## napgb – N-ethylmaleimide-sensitive factor attachment protein, gamma b, Danio rerio [F1R9L7]

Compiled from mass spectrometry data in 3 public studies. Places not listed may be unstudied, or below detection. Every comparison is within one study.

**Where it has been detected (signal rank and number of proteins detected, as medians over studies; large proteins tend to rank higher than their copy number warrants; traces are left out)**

  larva; rank 1200 of 6000 (1 study)
  tectum and habenula; rank 480 of 720 (1 study)
  eye; rank 1100 of 2700 (1 study)